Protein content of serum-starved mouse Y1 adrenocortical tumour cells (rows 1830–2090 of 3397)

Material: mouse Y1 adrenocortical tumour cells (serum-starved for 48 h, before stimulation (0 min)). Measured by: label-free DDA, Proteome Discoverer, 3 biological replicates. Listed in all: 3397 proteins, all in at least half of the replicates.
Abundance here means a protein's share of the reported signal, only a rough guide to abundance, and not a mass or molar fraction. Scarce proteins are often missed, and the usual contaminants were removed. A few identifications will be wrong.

Lsm2: 31 ppm; Fam234a: 31 ppm; Srrm1: 31 ppm; Bet1: 31 ppm; Fcer1g: 31 ppm; Gfer: 31 ppm; Arl6ip1: 31 ppm; Cd2ap: 31 ppm; Pld3: 31 ppm; Akt1: 31 ppm; Ndufaf1: 31 ppm; Gstt3: 31 ppm; Pdcd4: 31 ppm; Ppp5c: 31 ppm; Emc3: 31 ppm; Fmr1: 31 ppm; Ppp1r12a: 31 ppm; Akap1: 31 ppm; Dynll2: 31 ppm; Mcam: 30 ppm; Rexo2: 30 ppm; Nop16: 30 ppm; Rad21: 30 ppm.
Ddx10: 30 ppm; Trmt112: 30 ppm; Sco1: 30 ppm; Rab4b: 30 ppm; Ppp1cc: 30 ppm; Clint1: 30 ppm; Fip1l1: 30 ppm; Ubqln1: 30 ppm; Polr2e: 30 ppm; Gps1: 30 ppm; Nipsnap3b: 30 ppm; Spcs3: 30 ppm; Add1: 30 ppm; Uchl5: 30 ppm; Clip1: 30 ppm; Wdr12: 30 ppm; H3c2: 30 ppm; Imp3: 30 ppm; Mrpl47: 30 ppm; Poldip3: 29 ppm; Tmem120a: 29 ppm; Pcyt1a: 29 ppm; Cyfip1: 29 ppm.
Xpo5: 29 ppm; Nup35: 29 ppm; Thoc5: 29 ppm; Pex3: 29 ppm; Sdhaf2: 29 ppm; Ctps2: 29 ppm; Fads2: 29 ppm; Sart3: 29 ppm; Nt5c3a: 29 ppm; Lta4h: 29 ppm; Mfn1: 29 ppm; Marchf5: 29 ppm; Pigs: 29 ppm; Rbm19: 29 ppm; Tinagl1: 29 ppm; Xpnpep1: 29 ppm; Lsg1: 29 ppm; Lasp1: 29 ppm; Mrps24: 29 ppm; Dynlrb1: 29 ppm; Ndufa11: 29 ppm; Atxn2l: 29 ppm; Ddx52: 29 ppm.
Eef1e1: 29 ppm; Amacr: 28 ppm; Nup214: 28 ppm; Utp15: 28 ppm; Exosc8: 28 ppm; Oxa1l: 28 ppm; Twf2: 28 ppm; Prmt5: 28 ppm; Mrpl50: 28 ppm; Prpf38b: 28 ppm; Xrcc6: 28 ppm; Eif4g2: 28 ppm; Slc6a6: 28 ppm; Spryd4: 28 ppm; Safb2: 28 ppm; Rfc3: 28 ppm; Pdxdc1: 28 ppm; Gadd45gip1: 27 ppm; Exosc5: 27 ppm; Tor1aip1: 27 ppm; Wdr82: 27 ppm; Bcl2l13: 27 ppm; Elovl1: 27 ppm.
Appl1: 27 ppm; Ppox: 27 ppm; Psmd8: 27 ppm; Nme4: 27 ppm; Mcu: 27 ppm; Picalm: 27 ppm; Nt5c: 27 ppm; H3-5: 27 ppm; Pfdn6: 27 ppm; Aup1: 27 ppm; Sh3bgrl3: 27 ppm; Ndufaf5: 27 ppm; Plod2: 27 ppm; Rnaset2b: 27 ppm; Nup43: 27 ppm; Mrps14: 27 ppm; Ehd4: 27 ppm; Gatad2b: 27 ppm; Rpa1: 27 ppm; Brd4: 26 ppm; Pds5a: 26 ppm; Agpat5: 26 ppm; Rcl1: 26 ppm.
Prcp: 26 ppm; Sppl2a: 26 ppm; Utp6: 26 ppm; Tmem19: 26 ppm; Ptcd1: 26 ppm; Naa10: 26 ppm; Thoc1: 26 ppm; Sh3bgrl: 26 ppm; Ociad2: 26 ppm; Mrpl44: 26 ppm; Dnajc19: 26 ppm; Mrpl21: 26 ppm; Epha2: 26 ppm; Rnpep: 26 ppm; Polr1c: 26 ppm; Msh2: 26 ppm; Stk24: 26 ppm; Ap3b1: 26 ppm; Mrps2: 26 ppm; Ctnnbl1: 26 ppm; H1-1: 26 ppm; Rbm8a: 26 ppm; Zc3h18: 26 ppm.
Cers5: 26 ppm; Aqr: 26 ppm; Pym1: 26 ppm; Cbr4: 26 ppm; Mrpl51: 26 ppm; Xrcc5: 26 ppm; Lpp: 26 ppm; Arln: 26 ppm; Drg2: 25 ppm; (Bos taurus) similar to Complement C4-A precursor (ENSEMBL:ENSBTAP00000007350): 25 ppm; Cdk11b: 25 ppm; Ppme1: 25 ppm; Tm9sf2: 25 ppm; Kdm1a: 25 ppm; Them6: 25 ppm; Ufsp2: 25 ppm; Ctbp1: 25 ppm; Cmc2: 25 ppm; D2hgdh: 25 ppm; Sms: 25 ppm; Ccdc51: 25 ppm; Oxnad1: 25 ppm; Tnpo3: 25 ppm.
Nol9: 25 ppm; Wdr46: 25 ppm; Pafah1b3: 25 ppm; B3glct: 25 ppm; Plaa: 25 ppm; Ubqln2: 25 ppm; Cpe: 25 ppm; Rmdn1: 25 ppm; Ilvbl: 25 ppm; Blmh: 25 ppm; Cluh: 25 ppm; Syap1: 24 ppm; Rpa3: 24 ppm; Nol10: 24 ppm; Mrpl49: 24 ppm; Rbm34: 24 ppm; Edf1: 24 ppm; Lyrm4: 24 ppm; Selenom: 24 ppm; Mrrf: 24 ppm; Xab2: 24 ppm; Gpt2: 24 ppm; Mrps25: 24 ppm.
Stx4: 24 ppm; Lsm6: 24 ppm; Ahctf1: 24 ppm; Srp9: 24 ppm; Cryz: 24 ppm; Elac2: 24 ppm; Mrpl48: 24 ppm; Ddah2: 24 ppm; C2: 24 ppm; Tars2: 24 ppm; Hagh: 24 ppm; Dcps: 24 ppm; Itpr1: 24 ppm; Rhob: 24 ppm; Ghitm: 24 ppm; Abhd16a: 24 ppm; Rrp15: 24 ppm; Tap2: 24 ppm; Cltb: 24 ppm; Ube4b: 24 ppm; Mycbp: 24 ppm; Arid1a: 24 ppm; Rif1: 24 ppm.
Tom1: 24 ppm; Ddah1: 24 ppm; Btf3l4: 23 ppm; Eml1: 23 ppm; Nme3: 23 ppm; Dpp7: 23 ppm; Pex11b: 23 ppm; Fdx2: 23 ppm; Rprd1b: 23 ppm; Lpgat1: 23 ppm; Flnb: 23 ppm; Rbm17: 23 ppm; Timm17b: 23 ppm; Edem3: 23 ppm; Ubap2l: 23 ppm; Cdk2: 23 ppm; Mrps21: 23 ppm; Tmem106b: 23 ppm; Ppih: 23 ppm; Smarca2: 23 ppm; Mdc1: 23 ppm; Exosc4: 23 ppm; Fyttd1: 23 ppm.
Ppp2r2a: 23 ppm; Tamm41: 23 ppm; Lpcat1: 23 ppm; Neu1: 23 ppm; Ptk2: 23 ppm; Dag1: 23 ppm; Mob4: 23 ppm; Cnp: 23 ppm; Sar1a: 22 ppm; Ndufa3: 22 ppm; Nt5dc3: 22 ppm; Rida: 22 ppm; Pdlim5: 22 ppm; Pdpr: 22 ppm; Supt6h: 22 ppm; Aip: 22 ppm; Agpat3: 22 ppm; Dgke: 22 ppm; Vwa5a: 22 ppm; Nup160: 22 ppm; Aatf: 22 ppm; Hdac2: 22 ppm; Ampd3: 22 ppm.
Ddx50: 22 ppm; Ctsf: 22 ppm; Alg5: 22 ppm; Sel1l: 22 ppm; Cul3: 22 ppm; Ube2v2: 22 ppm; Nup88: 22 ppm; Mrps12: 22 ppm.